# Cytochrome b5 reductase 4 (Cyb5r4) in Rattus norvegicus [Q68EJ0]

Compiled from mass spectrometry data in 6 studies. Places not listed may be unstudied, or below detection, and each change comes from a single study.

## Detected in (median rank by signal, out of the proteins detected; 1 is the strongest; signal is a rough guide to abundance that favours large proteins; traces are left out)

INS-1E cells | no. 1900 of 10000 (1 study)
PC12 cells | no. 1700 of 2900 (2 studies, 1000 to 2400)
cultured neuronal cells | no. 3900 of 6300 (1 study)
heart primordium | no. 4300 of 7200 (1 study)
primitive heart tube | no. 4500 of 7100 (1 study)
frontal cortex | no. 4700 of 6700 (1 study)

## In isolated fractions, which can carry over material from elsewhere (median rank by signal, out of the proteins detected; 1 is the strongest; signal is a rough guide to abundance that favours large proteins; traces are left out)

INS-1E cells, cytoplasm | no. 920 of 6800 (1 study)

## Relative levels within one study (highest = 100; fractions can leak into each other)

fractions of INS-1E cells: cytoplasm 100, whole 31

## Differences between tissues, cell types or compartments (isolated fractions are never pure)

Rattus norvegicus INS-1E cells; cytoplasm vs total lysate: 2.3× higher (n=3)
Rattus norvegicus INS-1E cells; nucleus vs total lysate: quantified only in total (n=3)